**srr-4 (Serpentine Receptor, class R) in Caenorhabditis elegans**

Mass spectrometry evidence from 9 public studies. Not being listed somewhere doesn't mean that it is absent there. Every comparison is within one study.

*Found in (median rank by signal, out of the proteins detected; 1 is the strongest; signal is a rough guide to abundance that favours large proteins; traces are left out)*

* whole animal [no. 2200 of 6000 (1 study)]
* whole organism [no. 2400 of 4900 (2 studies, 2000 to 2900)]
* young adult [no. 3500 of 5200 (2 studies, 3400 to 3600)]

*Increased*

* UV-B (60 mJ/cm2, 6 h) vs mock treatment — whole L1 larvae of Caenorhabditis elegans (wild type N2) — 1.6x (n=5)
* GCN1 mutant vs wild type, young — polysome fraction of Caenorhabditis elegans — 4x (n=3)
* day 6 vs day 0, wild type — insoluble protein aggregates from Caenorhabditis elegans — 4.7x (n=3)
* day 15 vs day 1 of adulthood, wild type — whole adult C. elegans worms — 1.9x (n=4)
* tif-1A RNAi vs control RNAi at adult day 12 — whole adult Caenorhabditis elegans worms fed E. coli HT115 — 1.9x (n=5)
* adult day 12 vs adult day 2, both control RNAi — whole adult Caenorhabditis elegans worms fed E. coli HT115 — 1.9x (n=5)

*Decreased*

* daf-2(e1370) vs wild type, both at day 15 of adulthood — whole adult C. elegans worms — quantified only in WT day 15 (n=4)